Title: Chlamydomonas reinhardtii IFT25 (Intraflagellar transport protein 25)

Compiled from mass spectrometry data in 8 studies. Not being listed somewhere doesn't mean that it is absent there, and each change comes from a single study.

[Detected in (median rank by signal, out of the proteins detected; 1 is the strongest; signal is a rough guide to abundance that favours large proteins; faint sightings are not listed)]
• cultured cells — rank 2000 of 3500 (6 studies, 1400 to 2600)

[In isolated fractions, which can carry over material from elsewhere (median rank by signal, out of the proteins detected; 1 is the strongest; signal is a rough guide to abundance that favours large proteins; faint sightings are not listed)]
• flagella, membrane and matrix — rank 130 of 560 (1 study)
• cilia — rank 230 of 940 (1 study)